Rattus norvegicus Mtpap – Mitochondrial poly(A) polymerase

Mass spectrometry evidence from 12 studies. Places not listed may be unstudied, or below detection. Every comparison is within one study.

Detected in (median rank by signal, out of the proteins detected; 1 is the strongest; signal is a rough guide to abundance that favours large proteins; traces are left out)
• heart — #2900 of 6400 (3 studies, 2400 to 3500)
• liver — #2800 of 5600 (2 studies, 2100 to 3500)
• kidney tubules — #3200 of 5900 (1 study)
• atrial cardiomyocytes — #2800 of 4400 (1 study)
• spinal cord — #3800 of 7100 (1 study)
• glomerulus — #3700 of 6200 (1 study)
• heart primordium — #4200 of 7200 (1 study)
• INS-1E cells — #5100 of 10000 (1 study)
• NR8383 cells — #3900 of 6000 (1 study)
• primitive heart tube — #4700 of 7100 (1 study)
• hippocampus — #5800 of 8900 (2 studies, 5600 to 5900)

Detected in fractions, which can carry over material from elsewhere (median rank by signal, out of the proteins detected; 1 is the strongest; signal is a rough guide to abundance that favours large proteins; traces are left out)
• INS-1E cells, membranes — #2300 of 9300 (1 study)

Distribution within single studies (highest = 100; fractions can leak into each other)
• fractions of INS-1E cells: membranes 100, whole 27, nucleus 17

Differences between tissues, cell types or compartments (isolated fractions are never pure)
• membrane fraction vs total lysate, in Rattus norvegicus INS-1E cells: 3x higher (n=3)
• nucleus vs total lysate, in Rattus norvegicus INS-1E cells: 1.7x lower (n=3)